Glycine max LOC100781897 Mitochondrial Rho GTPase

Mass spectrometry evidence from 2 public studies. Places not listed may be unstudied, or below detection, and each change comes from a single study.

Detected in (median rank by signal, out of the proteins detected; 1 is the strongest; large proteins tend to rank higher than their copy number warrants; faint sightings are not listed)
leaf: no. 2600 of 7200 (1 study)
root: no. 2900 of 5500 (1 study)

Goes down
flooding (2 days) vs non-flooded, in wild type, in roots including hypocotyl of 4-day-old soybean seedlings, cultivar Enrei: 2.1x (n=3)
flooding (2 days) vs non-flooded, in mutant line, in roots including hypocotyl of 4-day-old soybean seedlings, flooding-tolerant mutant line: 2x (n=3)